== TBCC (Tubulin folding cofactor C) in Macaca fascicularis ==

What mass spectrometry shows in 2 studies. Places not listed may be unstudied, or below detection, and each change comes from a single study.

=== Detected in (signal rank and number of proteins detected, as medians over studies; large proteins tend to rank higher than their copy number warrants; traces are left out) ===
• cerebral cortex [rank 2900 of 5300 (1 study)]
• spinal cord [rank 2900 of 5200 (1 study)]

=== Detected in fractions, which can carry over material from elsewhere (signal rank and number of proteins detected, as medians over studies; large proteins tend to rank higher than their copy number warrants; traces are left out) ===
• cerebral cortex, synaptosomes [rank 1900 of 7900 (1 study)]